**Arabidopsis thaliana MDH2 – Malate dehydrogenase 2, cytoplasmic**

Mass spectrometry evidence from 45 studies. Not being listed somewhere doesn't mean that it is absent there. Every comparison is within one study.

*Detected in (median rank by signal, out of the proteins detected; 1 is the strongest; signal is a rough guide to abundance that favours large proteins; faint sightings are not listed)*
cell suspension culture; #36 of 4800 (1 study)
mature pollen; #290 of 3700 (1 study)
cultured cells; #340 of 3500 (3 studies, 56 to 4500)
seed; #940 of 4600 (2 studies, 720 to 1200)
leaf epidermis (Arabidopsis thaliana with Fusarium graminearum); #1000 of 3600 (1 study)
seedling; #1200 of 4200 (14 studies, middle half 820 to 1600)
leaf epidermis; #1100 of 3700 (1 study)
dry seed; #1200 of 2800 (1 study)
shoot; #1600 of 5200 (4 studies, 350 to 2500)
root; #1900 of 5700 (6 studies, 1200 to 3000)
embryo; #1200 of 1900 (1 study)
leaf; #1700 of 3700 (3 studies, 1600 to 2200)
whole plant; #2300 of 4600 (5 studies, 1600 to 2800)
rosette; #2100 of 4000 (2 studies, 1400 to 2900)

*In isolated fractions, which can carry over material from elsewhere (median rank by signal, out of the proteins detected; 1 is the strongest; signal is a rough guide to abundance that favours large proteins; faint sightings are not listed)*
cell suspension culture, soluble fraction; #17 of 6000 (1 study)
cultured cells, clathrin-coated vesicles; #290 of 3400 (1 study)
hypocotyl, cytosol; #330 of 2900 (1 study)
pollen, mitochondria; #250 of 880 (1 study)

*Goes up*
ciaf1-1 mutant vs wild type Col-0 — leaves of mature rosette of Arabidopsis thaliana — 1.3× (n=2)
lincomycin vs untreated, in Col-0 — 6-day-old Arabidopsis thaliana Col-0 seedlings — 2.4× (n=3)
lincomycin vs untreated, in gun1-102 mutant — 6-day-old Arabidopsis thaliana gun1-102 mutant seedlings — 4.9× (n=3)
carbon starvation vs control with carbon — Arabidopsis thaliana Col-0 plants — 1.6× (n=4)
carbon starvation vs control with carbon, in atg5 knockout — Arabidopsis thaliana plants — 1.5× (n=4)
carbon starvation vs control with carbon, in atg7 knockout — Arabidopsis thaliana plants — 2× (n=4)
carbon starvation vs control with carbon, in atg8 nine-gene mutant — Arabidopsis thaliana plants — 1.7× (n=4)